**Small molecules on human skin surface swabs from adult volunteers**

Adult volunteers were sampled with swabs that had been prewashed in 50% ethanol, and the extracts were analysed by liquid chromatography with data-dependent tandem mass spectrometry. Compounds were named by matching their fragment spectra to reference libraries. This list reflects what is left on the skin surface, including the body's own secretions, microbial products and residues of cosmetics and other products people apply or touch.

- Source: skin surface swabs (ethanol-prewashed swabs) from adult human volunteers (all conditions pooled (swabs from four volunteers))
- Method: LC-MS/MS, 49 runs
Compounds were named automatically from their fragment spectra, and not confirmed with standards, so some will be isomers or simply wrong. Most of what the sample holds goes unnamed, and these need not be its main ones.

Azelaic acid: found in 8 of 49 runs; Glu-Tyr: found in 7 of 49 runs; Asp-Phe: found in 6 of 49 runs; Dexpanthenol: found in 6 of 49 runs; Phenylacetylglutamine: found in 6 of 49 runs; Pyroglutamylvaline: found in 5 of 49 runs; Tyrosyl-proline: found in 5 of 49 runs.

Alongside skin-derived metabolites such as azelaic acid, which skin yeasts produce and which is also used in topical treatments, some entries are of product origin: dexpanthenol is a common moisturiser ingredient. The runs come from only four volunteers, so they are repeat samples from few individuals rather than independent people.